Title: At1g48650 – DExH-box ATP-dependent RNA helicase DExH3 in Arabidopsis thaliana

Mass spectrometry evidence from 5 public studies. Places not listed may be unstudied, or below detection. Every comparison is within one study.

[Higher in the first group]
  gun1-101 clpc1 double mutant (20 days) vs wild type (11 days) — seedlings of Arabidopsis thaliana Col-0 — quantified only in gun1 clpc1 double (n=3)
  lon1-1 mutant vs wild type Col-0 — 8-day-old dark-grown seedlings of Arabidopsis thaliana — 2.7x (n=3)

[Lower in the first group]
  nitrogen starvation vs control with nitrogen — Arabidopsis thaliana Col-0 plants — 4.3x (n=4)

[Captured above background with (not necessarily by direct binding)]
  mtIF3-HA pull-down vs wild-type control pull-down — anti-HA pull-downs from mitochondria purified from Arabidopsis thaliana — 5.5x (n=2)
  AtGRP7 RNA-bait pull-down vs empty beads — pull-downs with beads from nucleoplasmic protein extract of Arabidopsis thaliana — 5.2x (n=4)